# CD630_24340 (DUF4342 domain-containing protein), Clostridioides difficile

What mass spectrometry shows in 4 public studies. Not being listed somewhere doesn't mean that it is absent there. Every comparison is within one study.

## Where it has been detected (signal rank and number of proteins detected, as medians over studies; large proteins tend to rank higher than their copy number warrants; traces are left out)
* cultured cells (Clostridioides difficile with Agathobacter rectalis) [no. 460 of 1700 (1 study)]
* cultured cells [no. 460 of 1600 (3 studies, 340 to 480)]

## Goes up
* spores vs vegetative cells [spores of Clostridioides difficile 630 vs vegetative cells of Clostridioides difficile 630 grown in culture]: 7.3x (n=3)